**TG 18:1_18:1_20:1**

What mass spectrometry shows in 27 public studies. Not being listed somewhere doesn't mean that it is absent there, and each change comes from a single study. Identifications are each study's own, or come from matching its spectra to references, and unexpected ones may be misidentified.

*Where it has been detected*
- liver (Mus musculus) — 4 studies
- brain (Mus musculus) — 2 studies
- ear skin (Mus musculus) — 2 studies
- blood plasma (Mus musculus) — 2 studies
- right ventricle (Ovis aries) — 2 studies
- aerial parts (Arabidopsis thaliana) — 1 study
- Abram cells (Canis lupus familiaris) — 1 study
- Angus cells (Canis lupus familiaris) — 1 study
- C2 cells (Canis lupus familiaris) — 1 study
- CML6M cells (Canis lupus familiaris) — 1 study
- CMT12 cells (Canis lupus familiaris) — 1 study
- CMT27 cells (Canis lupus familiaris) — 1 study
- D17 cells (Canis lupus familiaris) — 1 study
- Den-HSA cells (Canis lupus familiaris) — 1 study
- Gracie cells (Canis lupus familiaris) — 1 study
- Jones cells (Canis lupus familiaris) — 1 study
- Moresco cells (Canis lupus familiaris) — 1 study
- OSA8 cells (Canis lupus familiaris) — 1 study
- Tyler1 cells (Canis lupus familiaris) — 1 study
- Yamane cells (Canis lupus familiaris) — 1 study
- head (Drosophila melanogaster) — 1 study
- HEK293 cells (Homo sapiens) — 1 study
- dried blood spots (Homo sapiens) — 1 study
- blood serum (Homo sapiens) — 1 study
- blood plasma (Homo sapiens) — 1 study
- HCT116 spheroids (Homo sapiens) — 1 study
- HT-29 spheroids (Homo sapiens) — 1 study
- MIA PaCa-2 cells (Homo sapiens) — 1 study
- PANC-1 cells (Homo sapiens) — 1 study
- blood (Homo sapiens) — 1 study
- Hep3B cells (Homo sapiens) — 1 study
- white adipose tissue (Homo sapiens) — 1 study
- adrenal gland (Mus musculus) — 1 study
- brown adipose tissue (Mus musculus) — 1 study
- eye (Mus musculus) — 1 study
- feces (Mus musculus) — 1 study
- kidney (Mus musculus) — 1 study
- skeletal muscle (Mus musculus) — 1 study
- small intestine (Mus musculus) — 1 study
- testis (Mus musculus) — 1 study
- blood serum (Mus musculus) — 1 study
- lung (Mus musculus) — 1 study
- lung (Mus musculus with Mycobacterium tuberculosis) — 1 study
- adipose tissue (Mus musculus) — 1 study
- inguinal adipose tissue (Mus musculus) — 1 study
- perigonadal adipose tissue (Mus musculus) — 1 study
- heart (Mus musculus) — 1 study
- liver tumor (Mus musculus) — 1 study
- gastrocnemius muscle (Rattus norvegicus) — 1 study
- heart (Rattus norvegicus) — 1 study
- blood plasma (Rattus norvegicus) — 1 study

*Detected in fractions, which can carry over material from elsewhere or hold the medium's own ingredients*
- heart, mitochondria (Mus musculus) — 1 study
- skeletal muscle, mitochondria (Mus musculus) — 1 study

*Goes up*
- diabetes vs non-diabetic controls, in dried blood spots from older men: 2x (n=5)

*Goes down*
- pansteatitis-affected vs healthy, in males, in plasma of wild male Mozambique tilapia: 2.8x (n=13)
- whole-body Gclc knockout vs wild type, both tamoxifen-treated, in serum of adult mice: 11x (n=4)
- Spade vs wild type at 10 weeks, in ear skin of mice at 10 weeks of age: 6.3x (n=3)
- Fads2 knockout vs wild type, in liver of 8-10 week old male C57BL/6J mice: 1.5x (n=3)
- 12 weeks after Mycobacterium tuberculosis infection vs uninfected, in lung of adult female BALB/c mice: 1.5x (n=5)